## Chlamydomonas reinhardtii CHLRE_02g076350v5 (Vacuolar proton pump subunit B)

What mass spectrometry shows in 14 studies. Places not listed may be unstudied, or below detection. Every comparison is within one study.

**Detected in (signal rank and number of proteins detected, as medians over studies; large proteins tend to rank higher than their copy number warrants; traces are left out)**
* cultured cells	#170 of 2600 (12 studies, middle half 110 to 260)

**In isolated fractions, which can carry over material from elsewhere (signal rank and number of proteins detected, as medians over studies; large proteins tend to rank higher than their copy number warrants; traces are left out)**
* cultured cells, membranes	#89 of 1800 (1 study)
* cultured cells, thylakoids	#200 of 2200 (1 study)